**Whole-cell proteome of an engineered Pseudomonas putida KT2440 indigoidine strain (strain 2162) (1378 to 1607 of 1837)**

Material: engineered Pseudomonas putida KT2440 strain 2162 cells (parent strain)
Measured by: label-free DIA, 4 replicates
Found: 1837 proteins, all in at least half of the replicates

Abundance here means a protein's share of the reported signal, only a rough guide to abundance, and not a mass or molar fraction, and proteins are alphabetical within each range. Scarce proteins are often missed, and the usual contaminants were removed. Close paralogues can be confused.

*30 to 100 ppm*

| gene name | accession | name |
| --- | --- | --- |
| argC2 | P59308 | N-acetyl-gamma-glutamyl-phosphate reductase 2 |
| argE | Q88CJ5 | Acetylornithine deacetylase |
| astB | Q88EI5 | N-succinylarginine dihydrolase |
| astE | Q88EI7 | Succinylglutamate desuccinylase |
| bioH | Q88QX0 | Biotin biosynthesis protein BioH |
| birA | Q88QQ1 | Bifunctional ligase/repressor BirA |
| bkdA2 | Q88EQ1 | 2-oxoisovalerate dehydrogenase, beta subunit |
| bkdR | Q88EQ3 | Transcriptional regulator BkdR |
| cmaX | Q88L50 | CmaX protein |
| csuC | Q88KC9 | Type 1 pili usher pathway chaperone CsuC |
| cysM | Q88MC0 | Cysteine synthase |
| dadA2 | Q88CB1 | D-amino acid dehydrogenase 2 |
| estC | Q88NS7 | Carboxylesterase |
| flgE | Q88ER5 | Flagellar hook protein FlgE |
| fliM | Q88EU5 | Flagellar motor switch protein FliM |
| holA | Q88DM9 | DNA polymerase III, delta subunit |
| iscA | Q88PK6 | Iron-binding protein IscA |
| lolD | Q88KY4 | Lipoprotein-releasing system ATP-binding protein LolD |
| lrp | Q88CB0 | Leucine-responsive regulatory protein |
| mltF | Q88P17 | Membrane-bound lytic murein transglycosylase F |
| motA | Q88EW6 | Flagellar motor protein MotA |
| mraZ | Q88N85 | Transcriptional regulator MraZ |
| mrcB | Q88DY5 | Penicillin-binding protein 1B |
| murB | Q88LM5 | UDP-N-acetylenolpyruvoylglucosamine reductase |
| oprC | Q88DI7 | Outer membrane copper receptor OprC |
| phaC | Q88D23 | Poly(3-hydroxyalkanoate) polymerase 2 |
| phaL | Q88HT3 | Ring-opening enzyme |
| PP_0019 | Q88RW0 | Uncharacterized protein |
| PP_0020 | Q88RV9 | Uncharacterized protein |
| PP_0166 | Q88RG4 | HlyD family secretion protein |
| PP_0263 | Q88R71 | Sigma-54 dependent response regulator |
| PP_0299 | Q88R35 | Uncharacterized protein |
| PP_0576 | Q88QB8 | Lipoprotein, putative |
| PP_0624 | Q88Q72 | Laccase domain protein |
| PP_0664 | Q88Q34 | Homoserine dehydrogenase |
| PP_0768 | Q88PT0 | Response regulator/TPR domain protein |
| PP_0820 | Q88PM9 | Acetyltransferase, GNAT family |
| PP_0939 | Q88PB1 | Carbon-nitrogen hydrolase family protein |
| PP_1126 | Q88NS8 | Hydrolase, putative |
| PP_1274 | Q88ND8 | Oxidoreductase, short-chain dehydrogenase/reductase family |
| PP_1289 | Q88NC3 | UPF0246 protein PP_1289 |
| PP_1348 | Q88N67 | MutT/nudix family protein/thiamine-phosphate pyrophosphorylase, putative |
| PP_1398 | Q88N18 | Flavin reductase like domain-containing protein |
| PP_1648 | Q88MC5 | Uncharacterized protein |
| PP_1742 | Q88M33 | DUF485 domain-containing protein |
| PP_1838 | Q88LT9 | Sulfatase N-terminal domain-containing protein |
| PP_1992 | Q88LE2 | Semialdehyde dehydrogenase family protein |
| PP_2153 | Q88KY6 | PilZ domain-containing protein |
| PP_2166 | Q88KX3 | Anti-anti-sigma factor |
| PP_2216 | Q88KS3 | Acyl-CoA dehydrogenase family protein |
| PP_2223 | Q88KR7 | Uncharacterized protein |
| PP_2354 | Q88KD6 | Sensory box histidine kinase/response regulator |
| PP_2492 | Q88K01 | Butanol dehydrogenase, NADH-dependent, putative |
| PP_2583 | Q88JR6 | Acetyltransferase, GNAT family |
| PP_2853 | Q88IZ6 | Transporter |
| PP_3100 | Q88I99 | Type VI secretion protein |
| PP_3139 | Q88I62 | Glycosyl transferase, group 1 family protein |
| PP_3249 | Q88HV4 | Oxidoreductase, putative |
| PP_3504 | Q88H61 | DUF1652 domain-containing protein |
| PP_3506 | Q88H59 | Magnesium chelatase, subunit ChII |
| PP_3527 | Q88H38 | Transcriptional regulator, TetR family |
| PP_3623 | Q88GU4 | Cytochrome c family protein |
| PP_4017 | Q88FR6 | JmjC domain-containing protein |
| PP_4041 | Q88FP8 | Glycoside hydrolase |
| PP_4150 | Q88FE7 | Peptide ABC transporter, ATP-binding protein |
| PP_4285 | Q88F14 | 5-hydroxyisourate hydrolase |
| PP_4362 | Q88EU1 | HPt domain-containing protein |
| PP_4460 | Q88EK2 | Transcriptional regulator, LysR family |
| PP_4540 | Q88EC6 | Hydrolase, alpha/beta fold family |
| PP_4575 | Q88E91 | Urea amidolyase-related protein |
| PP_4576 | Q88E90 | Allophanate hydrolase subunit |
| PP_4657 | Q88E11 | Metallopeptidase, zinc binding |
| PP_4689 | Q88DX9 | Heme/hemin ABC transporter, periplasmic heme/hemin-binding protein |
| PP_4906 | Q88DC1 | HDOD domain-containing protein |
| PP_5023 | Q88D06 | Amino acid ABC transporter, permease protein |
| PP_5094 | Q88CT6 | Pyridoxal phosphate homeostasis protein |
| PP_5144 | Q88CN6 | NRDE family protein |
| PP_5300 | Q88C83 | Transcriptional regulator, LysR family |
| PP_5331 | Q88C52 | Long-chain acyl-CoA thioester hydrolase family protein |
| PP_5344 | Q88C39 | Acetyltransferase, GNAT family |
| pth | Q88PX8 | Peptidyl-tRNA hydrolase |
| radA | Q88E24 | DNA repair protein radA |
| rlmG | Q88E20 | Ribosomal RNA large subunit methyltransferase G |
| uvrB | Q88LF9 | UvrABC system protein B |

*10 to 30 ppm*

| gene name | accession | name |
| --- | --- | --- |
| ampC | Q88IX3 | Beta-lactamase |
| aroK | Q88CV1 | Shikimate kinase |
| bioB | Q88QX2 | Biotin synthase |
| bkdA1 | Q88EQ2 | 2-oxoisovalerate dehydrogenase, alpha subunit |
| cheB3 | Q88MS5 | Protein-glutamate methylesterase/protein-glutamine glutaminase of group 3 operon |
| cheR2 | Q88ER1 | Chemotaxis protein methyltransferase Cher2 |
| chev-2 | Q88L09 | Chemotaxis protein CheV |
| cioA | Q88E17 | Ubiquinol oxidase subunit I, cyanide insensitive |
| cmoA | Q88MX7 | Carboxy-S-adenosyl-L-methionine synthase |
| cobJ | Q88DJ9 | Precorrin-3B C17-methyltransferase |
| crp | Q88QR4 | Catabolite gene activator Crp |
| dsbE | Q88EY1 | Thiol:disulfide interchange protein DsbE |
| erpA | Q88QQ5 | Iron-sulfur cluster insertion protein ErpA |
| estB | Q88NB6 | Carboxylesterase |
| fadB2x | Q88KS5 | 3-hydroxyacyl-CoA dehydrogenase FadB2x |
| fadDx | Q88KS6 | Acyl-CoA ligase |
| flgC | Q88ER3 | Flagellar basal-body rod protein FlgC |
| flgF | Q88ER7 | Flagellar basal-body rod protein FlgF |
| fliA | Q88EW1 | RNA polymerase sigma factor FliA |
| ftsK | Q88FS8 | DNA translocase FtsK |
| gacA | Q88FJ6 | DNA-binding response regulator GacA |
| gad | Q88F18 | Guanine aminohydrolase |
| glk | Q88P42 | Glucokinase |
| gmhB | Q88RS0 | D-glycero-beta-D-manno-heptose-1,7-bisphosphate 7-phosphatase |
| hutG | Q88D00 | Formiminoglutamase |
| hutI | Q88CZ9 | Imidazolonepropionase |
| ihfB | P0A128 | Integration host factor subunit beta |
| kdsA1 | Q88MG0 | 2-dehydro-3-deoxyphosphooctonate aldolase 1 |
| kup | Q88NK7 | Probable potassium transport system protein Kup |
| ldhA | Q88MC4 | D-lactate dehydrogenase |
| lipA | Q88DM5 | Lipoyl synthase |
| lpdV | Q88EP9 | Dihydrolipoyl dehydrogenase |
| mdeA | Q88NA4 | Methionine gamma-lyase |
| mexF | Q88HD4 | Multidrug efflux RND transporter MexF |
| mgtE | Q88EJ1 | Magnesium transporter MgtE |
| minC | Q88M41 | Probable septum site-determining protein MinC |
| moaC | Q88NC0 | Cyclic pyranopterin monophosphate synthase |
| nrdR | Q88QI0 | Transcriptional repressor NrdR |
| pcaY | Q88JK6 | Methyl-accepting chemotaxis protein PcaY |
| pdxA | Q88QT5 | 4-hydroxythreonine-4-phosphate dehydrogenase |
| pdxY | Q88C26 | Pyridoxal kinase PdxY |
| pgi1 | Q88LW9 | Glucose-6-phosphate isomerase 1 |
| phnX | Q88KT1 | Phosphonoacetaldehyde hydrolase |
| phoU | Q88C58 | Phosphate-specific transport system accessory protein PhoU |
| PP_0052 | Q88RS7 | Metallo-beta-lactamase family protein |
| PP_0103 | Q88RM6 | Cytochrome c oxidase subunit 2 |
| PP_0128 | Q88RK1 | Endonuclease/exonuclease/phosphatase domain-containing protein |
| PP_0226 | Q88RA7 | Cysteine ABC transporter, permease protein, putative |
| PP_0285 | Q88R49 | Probable Fe(2+)-trafficking protein |
| PP_0416 | Q88QS2 | Phosphoglycolate phosphatase |
| PP_0574 | Q88QC0 | DNA-binding response regulator, LuxR family |
| PP_0587 | Q88QA7 | 3-phosphoglycerate kinase |
| PP_0712 | Q88PY6 | ADP/GDP-polyphosphate phosphotransferase |
| PP_0772 | Q88PS6 | Metallo-beta-lactamase family protein |
| PP_0938 | Q88PB2 | YhdP central domain-containing protein |
| PP_0971 | Q88P82 | SnoaL-like domain-containing protein |
| PP_1077 | Q88NX6 | Cys-tRNA(Pro)/Cys-tRNA(Cys) deacylase |
| PP_1113 | Q88NU1 | Pyridoxal-phosphate dependent enzyme family protein |
| PP_1135 | Q88NS0 | Uncharacterized protein |
| PP_1191 | Q88NL6 | S4 domain protein |
| PP_1207 | Q88NK0 | HIT domain-containing protein |
| PP_1209 | Q88NJ8 | Cold-shock domain family protein |
| PP_1262 | Q88NF0 | Transcriptional regulator, LysR family |
| PP_1313 | Q88N99 | Transcriptional regulator, AraC family |
| PP_1373 | Q88N43 | Low-affinity inorganic phosphate transporter |
| PP_1412 | Q88N06 | Enoyl-CoA hydratase/isomerase family protein |
| PP_1484 | Q88MT4 | Polyamine ABC transporter, ATP-binding protein |
| PP_1492 | Q88MS6 | Sensor histidine kinase/response regulator |
| PP_1507 | Q88MR3 | tRNA threonylcarbamoyladenosine biosynthesis protein TsaB |
| PP_1516 | Q88MQ4 | RND membrane fusion protein |
| PP_1658 | Q88MB6 | Nucleoprotein/polynucleotide-associated enzyme |
| PP_1748 | Q88M27 | Osmoprotectant NAGGN system M42 family peptidase |
| PP_1941 | Q88LJ1 | HTH tetR-type domain-containing protein |
| PP_1983 | Q88LF0 | Sensory box protein |
| PP_2147 | Q88KZ2 | Peptidoglycan-binding protein CsiV |
| PP_2198 | Q88KU1 | Aldose sugar dehydrogenase |
| PP_2247 | Q88KP3 | Endoribonuclease, putative |
| PP_2306 | Q88KI4 | Lipoprotein, putative |
| PP_2318 | Q88KH2 | Lipase, GDSL family |
| PP_2351 | Q88KD9 | Acetyl-CoA synthetase, putative |
| PP_2380 | Q88KB0 | Transporter |
| PP_2422 | Q88K69 | Alkyl hydroperoxide reductase AhpD |
| PP_2449 | Q88K43 | SPOR domain-containing protein |
| PP_2472 | Q88K21 | Transcriptional regulator, MerR family |
| PP_2486 | Q88K07 | NADH-dependent flavin oxidoreductase, Oye family |
| PP_2533 | Q88JW4 | D-isomer specific 2-hydroxyacid dehydrogenase family protein |
| PP_2794 | Q88J55 | Oxidoreductase, short chain dehydrogenase/reductase family |
| PP_2806 | Q88J43 | Transcriptional regulator, TetR family |
| PP_2874 | Q88IX5 | Uncharacterized protein |
| PP_2893 | Q88IV6 | Translocation and assembly module TamB C-terminal domain-containing protein |
| PP_2930 | Q88IR9 | L-serine dehydratase, putative |
| PP_3024 | Q88IH5 | ATP-binding protein |
| PP_3115 | Q88FU7 | ISPpu13, transposase Orf3 |
| PP_3135 | Q88I66 | Glycosyl transferase, putative |
| PP_3404 | Q88HF5 | AB hydrolase-1 domain-containing protein |
| PP_3509 | Q88H56 | Glyoxalase family protein |
| PP_3522 | Q88H43 | RidA family protein |
| PP_3534 | Q88H31 | Transcriptional regulator, LysR family |
| PP_3550 | Q88H15 | Transcriptional regulator EmrR, putative |
| PP_3570 | Q88GZ5 | Porin, putative |
| PP_3599 | Q88GW8 | 5-dehydro-4-deoxyglucarate dehydratase |
| PP_3629 | Q88GT8 | PhnB-like domain-containing protein |
| PP_3738 | Q88GI4 | Transcriptional regulator VanR, putative |
| PP_3757 | Q88GG7 | Response regulator |
| PP_3814 | Q88GB0 | Polyamine ABC transporter, periplasmic polyamine-binding protein |
| PP_4035 | Q88FQ2 | Transporter, NCS1 nucleoside transporter family |
| PP_4051 | Q88FN8 | Malto-oligosyltrehalose trehalohydrolase |
| PP_4148 | Q88FE9 | Peptide ABC transporter, permease protein |
| PP_4197 | Q88FA1 | Transcriptional regulator, GntR family |
| PP_4277 | Q88F22 | Transcriptional regulator, GntR family |
| PP_4406 | Q88EP7 | Uncharacterized protein |
| PP_4483 | Q88EI0 | Basic amino acid ABC transporter, ATP-binding protein |
| PP_4542 | Q88EC4 | ABC transporter, ATP-binding protein/permease protein, putative |
| PP_4562 | Q88EA4 | Uncharacterized protein |
| PP_4593 | Q88E73 | DUF465 domain-containing protein |
| PP_4636 | Q88E32 | Beta-ketothiolase |
| PP_4761 | Q88DR2 | Hydrolase, haloacid dehalogenase-like family |
| PP_4770 | Q88DQ3 | DUF2076 domain-containing protein |
| PP_4824 | Q88DK1 | Sensor histidine kinase/response regulator |
| PP_4836 | Q88DI9 | Copper chaperone PCu(A)C |
| PP_4849 | Q88DH6 | DnaK protein, putative |
| PP_4857 | Q88DG8 | Uncharacterized protein YhjG |
| PP_4871 | Q88DF4 | Cytokinin riboside 5'-monophosphate phosphoribohydrolase |
| PP_4916 | Q88DB1 | Esterase |
| PP_4987 | Q88D41 | Chemotaxis protein, putative |
| PP_5002 | Q88D26 | Gamma-butyrobetaine hydroxylase-like N-terminal domain-containing protein |
| PP_5160 | Q88CM0 | DUF2059 domain-containing protein |
| PP_5205 | Q88CH6 | EVE domain-containing protein |
| PP_5229 | Q88CF2 | DUF484 family protein |
| PP_5232 | Q88CE9 | Transcriptional regulator SutA RNAP-binding domain-containing protein |
| pstS | Q88C54 | Phosphate ABC transporter, periplasmic phosphate-binding protein |
| quiP | Q88NU6 | Acyl-homoserine lactone acylase QuiP |
| rbsD | Q88K33 | D-ribose pyranase |
| rbsR | Q88K35 | Ribose operon repressor |
| recQ | Q88EE9 | ATP-dependent DNA helicase RecQ |
| rph | Q88C89 | Ribonuclease PH |
| rsgA | Q88DC4 | Small ribosomal subunit biogenesis GTPase RsgA |
| smc | Q88F23 | Chromosome partition protein Smc |
| tolA | Q88NI6 | Biopolymer transport protein TolA |
| trmL | Q88CX8 | tRNA (cytidine(34)-2'-O)-methyltransferase |
| trxC | Q88CW1 | Thioredoxin 2 |
| ttcA | Q88MD2 | tRNA-cytidine(32) 2-sulfurtransferase |
| waaG | Q88QZ1 | Lipopolysaccharide core biosynthesis protein WaaG |
| wbpM | Q88LX2 | Polysaccharide biosynthesis protein |
| xdhB | Q88F20 | Xanthine dehydrogenase, XdhB subunit |
| xenA | Q88NF7 | Xenobiotic reductase A |